Anthocyanidin 3-O-glucoside 2'''-O-xylosyltransferase (A3G2XYLT), Arabidopsis thaliana [Q9LVW3]

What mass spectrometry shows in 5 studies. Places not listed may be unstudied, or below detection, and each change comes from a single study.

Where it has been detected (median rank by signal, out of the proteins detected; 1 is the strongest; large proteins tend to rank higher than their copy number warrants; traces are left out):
- leaf | rank 1800 of 2800 (1 study)

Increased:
- 12 h white light vs 0 h (etiolated), in whole seedlings of Arabidopsis thaliana Col-0 grown 3 days in the dark: 7.2-fold (n=3)
- 24 h white light vs 0 h (etiolated), in whole seedlings of Arabidopsis thaliana Col-0 grown 3 days in the dark: 11-fold (n=3)
- 48 h white light vs 0 h (etiolated), in whole seedlings of Arabidopsis thaliana Col-0 grown 3 days in the dark: 10-fold (n=3)
- 72 h white light vs 0 h (etiolated), in whole seedlings of Arabidopsis thaliana Col-0 grown 3 days in the dark: 31-fold (n=3)
- 96 h white light vs 0 h (etiolated), in whole seedlings of Arabidopsis thaliana Col-0 grown 3 days in the dark: 24-fold (n=3)
- 150 mM NaCl for 2 days vs untreated, in Col-0, in seedlings of Arabidopsis thaliana Col-0: quantified only in Col-0 salt (n=3)
- snap33-1 mutant vs wild type, in 12-day-old Arabidopsis thaliana seedlings: 6.8-fold (n=3)
- nitrogen starvation vs control with nitrogen, in atg7 knockout, in Arabidopsis thaliana plants: 8.3-fold (n=4)